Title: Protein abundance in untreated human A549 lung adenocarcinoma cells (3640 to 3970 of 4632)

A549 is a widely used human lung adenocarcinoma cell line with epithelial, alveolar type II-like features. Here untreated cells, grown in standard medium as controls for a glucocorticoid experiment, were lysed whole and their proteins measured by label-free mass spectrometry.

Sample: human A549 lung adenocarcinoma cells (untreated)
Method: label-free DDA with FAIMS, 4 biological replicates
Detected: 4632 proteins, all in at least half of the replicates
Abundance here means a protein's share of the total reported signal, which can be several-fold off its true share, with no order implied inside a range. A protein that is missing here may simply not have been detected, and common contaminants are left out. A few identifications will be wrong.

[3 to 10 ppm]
symbol	protein_name
AASS	Alpha-aminoadipic semialdehyde synthase, mitochondrial
ABCG2	Broad substrate specificity ATP-binding cassette transporter ABCG2
ABHD17B	Alpha/beta hydrolase domain-containing protein 17B
ACOT8	Acyl-coenzyme A thioesterase 8
ACSF3	Malonate--CoA ligase ACSF3, mitochondrial
ACY1	Aminoacylase-1
AFG2A	ATPase family gene 2 protein homolog A
AGO2	Protein argonaute-2
AK6	Adenylate kinase isoenzyme 6
AKAP10	A-kinase anchor protein 10, mitochondrial
AKAP17A	A-kinase anchor protein 17A
AKR1C4	Aldo-keto reductase family 1 member C4
ANGEL2	Protein angel homolog 2
ANO6	Anoctamin-6
AP1S2	AP-1 complex subunit sigma-2
APOE	Apolipoprotein E
APOL2	Apolipoprotein L2
APOOL	MICOS complex subunit MIC27
ARL2BP	ADP-ribosylation factor-like protein 2-binding protein
ASCC1	Activating signal cointegrator 1 complex subunit 1
ASF1B	Histone chaperone ASF1B
ATG5	Autophagy protein 5
ATG7	Ubiquitin-like modifier-activating enzyme ATG7
ATP6V0A2	V-type proton ATPase 116 kDa subunit a 2
ATP6V1D	V-type proton ATPase subunit D
ATXN3	Ataxin-3
AVL9	Late secretory pathway protein AVL9 homolog
BACC1	BPTF-associated chromatin complex component 1
BAD	Bcl2-associated agonist of cell death
BCL7B	B-cell CLL/lymphoma 7 protein family member B
BCL9L	B-cell CLL/lymphoma 9-like protein
BOLA1	BolA-like protein 1
C9orf78	Splicing factor C9orf78
CAAP1	Caspase activity and apoptosis inhibitor 1
CAMK1	Calcium/calmodulin-dependent protein kinase type 1
CAMK1D	Calcium/calmodulin-dependent protein kinase type 1D
CAMK2G	Calcium/calmodulin-dependent protein kinase type II subunit gamma
CARMIL1	F-actin-uncapping protein LRRC16A
CBS	Cystathionine beta-synthase
CCN2	CCN family member 2
CCNB1	G2/mitotic-specific cyclin-B1
CCNT1	Cyclin-T1
CD276	CD276 antigen
CDA	Cytidine deaminase
CDC42EP4	Cdc42 effector protein 4
CDCA5	Sororin
CDK5RAP1	Mitochondrial tRNA methylthiotransferase CDK5RAP1
CDR2L	Cerebellar degeneration-related protein 2-like
CHST11	Carbohydrate sulfotransferase 11
CKMT1A	Creatine kinase U-type, mitochondrial
CLN3	Battenin
CMIP	C-Maf-inducing protein
CNOT3	CCR4-NOT transcription complex subunit 3
CNOT9	CCR4-NOT transcription complex subunit 9
COG1	Conserved oligomeric Golgi complex subunit 1
COG2	Conserved oligomeric Golgi complex subunit 2
COG3	Conserved oligomeric Golgi complex subunit 3
COG4	Conserved oligomeric Golgi complex subunit 4
COG5	Conserved oligomeric Golgi complex subunit 5
COMMD1	COMM domain-containing protein 1
CPSF4	Cleavage and polyadenylation specificity factor subunit 4
CROCC	Rootletin
CTTNBP2NL	CTTNBP2 N-terminal-like protein
CWC27	Spliceosome-associated protein CWC27 homolog
CYTH3	Cytohesin-3
DCAF1	DDB1- and CUL4-associated factor 1
DCAKD	Dephospho-CoA kinase domain-containing protein
DDX19A	ATP-dependent RNA helicase DDX19A
DDX19B	ATP-dependent RNA helicase DDX19B
DENND4C	DENN domain-containing protein 4C
DHRSX	Polyprenol dehydrogenase
DMD	Dystrophin
DTX3L	E3 ubiquitin-protein ligase DTX3L
EHBP1L1	EH domain-binding protein 1-like protein 1
EHHADH	Peroxisomal bifunctional enzyme
ENDOD1	Endonuclease domain-containing 1 protein
ENSA	Alpha-endosulfine
EPHX2	Bifunctional epoxide hydrolase 2
ERBIN	Erbin
ERCC2	General transcription and DNA repair factor IIH helicase subunit XPD
EXOC1	Exocyst complex component 1
EXOC3	Exocyst complex component 3
FAHD1	Oxaloacetate tautomerase FAHD1, mitochondrial
FAM114A2	Protein FAM114A2
FBXL18	F-box/LRR-repeat protein 18
FCF1	rRNA-processing protein FCF1 homolog
FEM1B	Protein fem-1 homolog B
FMNL1	Formin-like protein 1
FOXK1	Forkhead box protein K1
FOXRED1	FAD-dependent oxidoreductase domain-containing protein 1
FTSJ1	tRNA (cytidine(32)/guanosine(34)-2'-O)-methyltransferase
FUCA1	Tissue alpha-L-fucosidase
GAMT	Guanidinoacetate N-methyltransferase
GCFC2	Intron Large complex component GCFC2
GGA1	ADP-ribosylation factor-binding protein GGA1
GIT2	ARF GTPase-activating protein GIT2
GLIPR2	Golgi-associated plant pathogenesis-related protein 1
GM2A	Ganglioside GM2 activator
GNL3L	Guanine nucleotide-binding protein-like 3-like protein
GNPDA2	Glucosamine-6-phosphate deaminase 2
GOLGA1	Golgin subfamily A member 1
GTF2H4	General transcription factor IIH subunit 4
H1-0	Histone H1.0
HAX1	HCLS1-associated protein X-1
HDDC3	Guanosine-3',5'-bis(diphosphate) 3'-pyrophosphohydrolase MESH1
HDHD2	Haloacid dehalogenase-like hydrolase domain-containing protein 2
HELZ2	3'-5' exoribonuclease HELZ2
HMGA2	High mobility group protein HMGI-C
HMMR	Hyaluronan mediated motility receptor
HPD	4-hydroxyphenylpyruvate dioxygenase
HPDL	4-hydroxyphenylpyruvate dioxygenase-like protein
HPF1	Histone PARylation factor 1
HPS5	BLOC-2 complex member HPS5
HSP90AB3P	Putative heat shock protein HSP 90-beta-3
HTRA2	Serine protease HTRA2, mitochondrial
INPP1	Inositol polyphosphate 1-phosphatase
IRF3	Interferon regulatory factor 3
ISG15	Ubiquitin-like protein ISG15
ITSN2	Intersectin-2
IVD	Isovaleryl-CoA dehydrogenase, mitochondrial
IWS1	Protein IWS1 homolog
KAT7	Histone acetyltransferase KAT7
KCT2	Keratinocyte-associated transmembrane protein 2
KCTD12	BTB/POZ domain-containing protein KCTD12
KCTD5	BTB/POZ domain-containing protein KCTD5
KIAA2013	Uncharacterized protein KIAA2013
KIF14	Kinesin-like protein KIF14
KIF1B	Kinesin-like protein KIF1B
KIT	Mast/stem cell growth factor receptor Kit
L1RE1	LINE-1 retrotransposable element ORF1 protein
L3HYPDH	Trans-3-hydroxy-L-proline dehydratase
LANCL2	LanC-like protein 2
LARP7	La-related protein 7
LCMT2	tRNA wybutosine-synthesizing protein 4
LDAH	Lipid droplet-associated hydrolase
LIPA	Lysosomal acid lipase/cholesteryl ester hydrolase
LLGL2	LLGL scribble cell polarity complex component 2
LMBRD1	Lysosomal cobalamin transport escort protein LMBD1
LPCAT3	Lysophospholipid acyltransferase 5
LRCH3	DISP complex protein LRCH3
LRRC41	Leucine-rich repeat-containing protein 41
LRRC8A	Volume-regulated anion channel subunit LRRC8A
LTN1	E3 ubiquitin-protein ligase listerin
MALSU1	Mitochondrial assembly of ribosomal large subunit protein 1
MALT1	Mucosa-associated lymphoid tissue lymphoma translocation protein 1
MAN2A1	Alpha-mannosidase 2
MAP2	Microtubule-associated protein 2
MAP3K20	Mitogen-activated protein kinase kinase kinase 20
MAPKAPK2	MAP kinase-activated protein kinase 2
MARK2	Serine/threonine-protein kinase MARK2
MASTL	Serine/threonine-protein kinase greatwall
MAU2	MAU2 chromatid cohesion factor homolog
MBD3	Methyl-CpG-binding domain protein 3
MCC	Colorectal mutant cancer protein
MED1	Mediator of RNA polymerase II transcription subunit 1
MED14	Mediator of RNA polymerase II transcription subunit 14
MED15	Mediator of RNA polymerase II transcription subunit 15
MED20	Mediator of RNA polymerase II transcription subunit 20
MED27	Mediator of RNA polymerase II transcription subunit 27
MED4	Mediator of RNA polymerase II transcription subunit 4
MELTF	Melanotransferrin
MEN1	Menin
MFSD5	Molybdate-anion transporter
MICALL1	MICAL-like protein 1
MICOS13	MICOS complex subunit MIC13
MINPP1	Multiple inositol polyphosphate phosphatase 1
MLH1	DNA mismatch repair protein Mlh1
MOSPD2	Motile sperm domain-containing protein 2
MRPL18	Large ribosomal subunit protein uL18m
MRPS31	Small ribosomal subunit protein mS31
MSMO1	Methylsterol monooxygenase 1
MT-ND4	NADH-ubiquinone oxidoreductase chain 4
MTIF2	Translation initiation factor IF-2, mitochondrial
MTRR	Methionine synthase reductase
MTUS1	Microtubule-associated tumor suppressor 1
MYL6B	Myosin light chain 6B
MYO10	Unconventional myosin-X
MYO19	Unconventional myosin-XIX
MYO9B	Unconventional myosin-IXb
NACA4P	Putative nascent polypeptide-associated complex subunit alpha-like protein
NDC1	Nucleoporin NDC1
NDE1	Nuclear distribution protein nudE homolog 1
NDUFB5	NADH dehydrogenase [ubiquinone] 1 beta subcomplex subunit 5, mitochondrial
NEO1	Neogenin
NFIB	Nuclear factor 1 B-type
NOMO1	BOS complex subunit NOMO1
NOMO2	BOS complex subunit NOMO2
NPEPPSL1	Puromycin-sensitive aminopeptidase-like protein
NUDT19	Acyl-coenzyme A diphosphatase NUDT19
NUP42	Nucleoporin NUP42
OCRL	Inositol polyphosphate 5-phosphatase OCRL
OSBPL11	Oxysterol-binding protein-related protein 11
OTUD7B	OTU domain-containing protein 7B
OTULIN	Ubiquitin thioesterase otulin
PAM16	Mitochondrial import inner membrane translocase subunit TIM16
PARP9	Protein mono-ADP-ribosyltransferase PARP9
PARVB	Beta-parvin
PAXX	Protein PAXX
PCNT	Pericentrin
PCYT2	Ethanolamine-phosphate cytidylyltransferase
PDK3	[Pyruvate dehydrogenase (acetyl-transferring)] kinase isozyme 3, mitochondrial
PDLIM3	PDZ and LIM domain protein 3
PDZD8	PDZ domain-containing protein 8
PFKFB2	6-phosphofructo-2-kinase/fructose-2,6-bisphosphatase 2
PHF14	PHD finger protein 14
PHKA1	Phosphorylase b kinase regulatory subunit alpha, skeletal muscle isoform
PIK3C2A	Phosphatidylinositol 4-phosphate 3-kinase C2 domain-containing subunit alpha
PIP4P1	Type 1 phosphatidylinositol 4,5-bisphosphate 4-phosphatase
PLXDC2	Plexin domain-containing protein 2
PML	Protein PML
POGLUT2	Protein O-glucosyltransferase 2
POLR3E	DNA-directed RNA polymerase III subunit RPC5
POM121C	Nuclear envelope pore membrane protein POM 121C
PPIG	Peptidyl-prolyl cis-trans isomerase G
PPP3R1	Calcineurin subunit B type 1
PPP4R3B	Serine/threonine-protein phosphatase 4 regulatory subunit 3B
PPWD1	Peptidylprolyl isomerase domain and WD repeat-containing protein 1
PRAG1	Inactive tyrosine-protein kinase PRAG1
PRKAB1	5'-AMP-activated protein kinase subunit beta-1
PRMT7	Protein arginine N-methyltransferase 7
PRORP	Mitochondrial ribonuclease P catalytic subunit
PSEN2	Presenilin-2
PTPN13	Tyrosine-protein phosphatase non-receptor type 13
PTPN6	Tyrosine-protein phosphatase non-receptor type 6
PTPN9	Tyrosine-protein phosphatase non-receptor type 9
PTPRF	Receptor-type tyrosine-protein phosphatase F
PURB	Transcriptional regulator protein Pur-beta
QPCT	Glutaminyl-peptide cyclotransferase
QPRT	Nicotinate-nucleotide pyrophosphorylase [carboxylating]
QTRT1	Queuine tRNA-ribosyltransferase catalytic subunit 1
QTRT2	Queuine tRNA-ribosyltransferase accessory subunit 2
RAB11FIP5	Rab11 family-interacting protein 5
RABGAP1	Rab GTPase-activating protein 1
RALA	Ras-related protein Ral-A
RANBP10	Ran-binding protein 10
RASA1	Ras GTPase-activating protein 1
RBM27	RNA-binding protein 27
RBM5	RNA-binding protein 5
RDH13	Retinol dehydrogenase 13
REXO4	RNA exonuclease 4
RFK	Riboflavin kinase
RFT1	Man(5)GlcNAc(2)-PP-dolichol translocation protein RFT1
RHOB	Rho-related GTP-binding protein RhoB
RIOK1	Serine/threonine-protein kinase RIO1
RIOK2	Serine/threonine-protein kinase RIO2
RLBP1	Retinaldehyde-binding protein 1
RMND5A	E3 ubiquitin-protein transferase RMND5A
RNF113A	E3 ubiquitin-protein ligase RNF113A
RNF126	E3 ubiquitin-protein ligase RNF126
RNF181	E3 ubiquitin-protein ligase RNF181
RNGTT	mRNA-capping enzyme
RPRD2	Regulation of nuclear pre-mRNA domain-containing protein 2
RPS6KA5	Ribosomal protein S6 kinase alpha-5
RPS6KB2	Ribosomal protein S6 kinase beta-2
RPUSD2	Pseudouridylate synthase RPUSD2
RUSF1	RUS family member 1
SARG	Specifically androgen-regulated gene protein
SCAF1	Splicing factor, arginine/serine-rich 19
SDHAF2	Succinate dehydrogenase assembly factor 2, mitochondrial
SEMA3C	Semaphorin-3C
SERPINE2	Glia-derived nexin
SETD3	Actin-histidine N-methyltransferase
SGTB	Small glutamine-rich tetratricopeptide repeat-containing protein beta
SLC30A7	Zinc transporter 7
SLC31A1	High affinity copper uptake protein 1
SLC7A1	High affinity cationic amino acid transporter 1
SMG8	Nonsense-mediated mRNA decay factor SMG8
SNX30	Sorting nexin-30
SP100	Nuclear autoantigen Sp-100
SPIN1	Spindlin-1
SPOUT1	28S rRNA (uridine-N(3))-methyltransferase
SREK1	Splicing regulatory glutamine/lysine-rich protein 1
STAT5B	Signal transducer and activator of transcription 5B
STAT6	Signal transducer and activator of transcription 6
STAU2	Double-stranded RNA-binding protein Staufen homolog 2
STK26	Serine/threonine-protein kinase 26
STRIP1	Striatin-interacting protein 1
STX6	Syntaxin-6
STXBP2	Syntaxin-binding protein 2
SYNJ2	Synaptojanin-2
SYNPO	Synaptopodin
TACC3	Transforming acidic coiled-coil-containing protein 3
TBC1D13	TBC1 domain family member 13
TBC1D2	TBC1 domain family member 2A
TBC1D23	TBC1 domain family member 23
TBC1D4	TBC1 domain family member 4
TCAF1	TRPM8 channel-associated factor 1
TEFM	Transcription elongation factor, mitochondrial
TERF2	Telomeric repeat-binding factor 2
THBD	Thrombomodulin
TIMM21	Mitochondrial import inner membrane translocase subunit Tim21
TIMM29	Mitochondrial import inner membrane translocase subunit Tim29
TIMM8B	Mitochondrial import inner membrane translocase subunit Tim8 B
TMEM209	Transmembrane protein 209
TMEM245	Transmembrane protein 245
TMEM87A	Transmembrane protein 87A
TOR1A	Torsin-1A
TRAPPC4	Trafficking protein particle complex subunit 4
TRAPPC5	Trafficking protein particle complex subunit 5
TRIT1	tRNA dimethylallyltransferase
TRMT11	tRNA (guanine(10)-N(2))-methyltransferase TRMT11
TRMT2A	tRNA (uracil-5-)-methyltransferase homolog A
TRRAP	Transformation/transcription domain-associated protein
TSEN34	tRNA-splicing endonuclease subunit Sen34
TSPYL1	Testis-specific Y-encoded-like protein 1
TXNL4A	Thioredoxin-like protein 4A
UBE2Q1	Ubiquitin-conjugating enzyme E2 Q1
UBE4A	Ubiquitin conjugation factor E4 A
USE1	Vesicle transport protein USE1
USP24	Ubiquitin carboxyl-terminal hydrolase 24
VGF	Neurosecretory protein VGF
VIRMA	Protein virilizer homolog
VPS26C	Vacuolar protein sorting-associated protein 26C
VPS37C	Vacuolar protein sorting-associated protein 37C
VPS41	Vacuolar protein sorting-associated protein 41 homolog
VTI1B	Vesicle transport through interaction with t-SNAREs homolog 1B
WDR33	pre-mRNA 3' end processing protein WDR33
WFS1	Wolframin
WIPI1	WD repeat domain phosphoinositide-interacting protein 1
WRNIP1	ATPase WRNIP1
XPC	DNA repair protein complementing XP-C cells
XPNPEP3	Xaa-Pro aminopeptidase 3
YIPF3	Protein YIPF3
ZAP70	Tyrosine-protein kinase ZAP-70
ZC3H7A	Zinc finger CCCH domain-containing protein 7A
ZC3HAV1L	Zinc finger CCCH-type antiviral protein 1-like
ZFAND1	AN1-type zinc finger protein 1
ZFYVE19	Abscission/NoCut checkpoint regulator
ZMYM3	Zinc finger MYM-type protein 3
ZMYND8	MYND-type zinc finger-containing chromatin reader ZMYND8
ZNF598	E3 ubiquitin-protein ligase ZNF598